# EMB2247 (Valine--tRNA ligase, chloroplastic/mitochondrial 2) in Arabidopsis thaliana

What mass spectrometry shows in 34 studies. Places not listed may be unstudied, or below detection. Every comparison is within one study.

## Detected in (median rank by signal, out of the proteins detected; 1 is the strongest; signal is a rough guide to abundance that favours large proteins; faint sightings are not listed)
- rosette	#920 of 3800 (3 studies, 920 to 1200)
- seedling	#1200 of 4500 (12 studies, middle half 1100 to 1500)
- whole plant	#1400 of 4600 (5 studies, 470 to 3200)
- leaf	#1100 of 2700 (8 studies, middle half 880 to 1200)
- shoot	#1700 of 4400 (5 studies, 1100 to 3300)

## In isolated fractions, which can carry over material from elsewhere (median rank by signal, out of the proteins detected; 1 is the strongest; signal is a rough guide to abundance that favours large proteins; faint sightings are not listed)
- leaf, ammonium sulfate fraction	#200 of 1300 (1 study)
- chloroplasts	#1100 of 3700 (1 study)

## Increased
- imbibed (48 h) vs after-ripened seeds, monosomal fraction, in seeds of Arabidopsis thaliana accession Col-0: 5.5-fold (n=3)
- imbibed (48 h) vs freshly harvested seeds, polysomal fraction, in seeds of Arabidopsis thaliana accession Col-0: 4.5-fold (n=3)
- 24 h white light vs 0 h (etiolated), in whole seedlings of Arabidopsis thaliana Col-0 grown 3 days in the dark: 7.1-fold (n=3)
- 48 h white light vs 0 h (etiolated), in whole seedlings of Arabidopsis thaliana Col-0 grown 3 days in the dark: 11-fold (n=3)
- 72 h white light vs 0 h (etiolated), in whole seedlings of Arabidopsis thaliana Col-0 grown 3 days in the dark: 12-fold (n=3)
- 96 h white light vs 0 h (etiolated), in whole seedlings of Arabidopsis thaliana Col-0 grown 3 days in the dark: 17-fold (n=3)

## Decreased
- Cvi-0 vs Col-0, imbibed seeds, monosomal fraction, in seeds of Arabidopsis thaliana accession Cvi-0 vs seeds of Arabidopsis thaliana accession Col-0: 7.7-fold (n=3)
- Cvi-0 vs Col-0, imbibed seeds, polysomal fraction, in seeds of Arabidopsis thaliana accession Cvi-0 vs seeds of Arabidopsis thaliana accession Col-0: 5.4-fold (n=3)
- 150 mM NaCl for 2 days vs untreated, in Col-0, in seedlings of Arabidopsis thaliana Col-0: 1.7-fold (n=3)
- lincomycin vs untreated, in Col-0, in 6-day-old Arabidopsis thaliana Col-0 seedlings: 4.6-fold (n=3)
- lincomycin vs untreated, in gun1-102 mutant, in 6-day-old Arabidopsis thaliana gun1-102 mutant seedlings: 3.2-fold (n=3)
- nitrogen starvation vs control with nitrogen, in Arabidopsis thaliana Col-0 plants: 4.1-fold (n=4)
- carbon starvation vs control with carbon, in atg5 knockout, in Arabidopsis thaliana plants: 2.1-fold (n=4)
- nitrogen starvation vs control with nitrogen, in atg5 knockout, in Arabidopsis thaliana plants: 8.5-fold (n=4)
- carbon starvation vs control with carbon, in atg7 knockout, in Arabidopsis thaliana plants: 1.8-fold (n=4); this study has 3 more such comparisons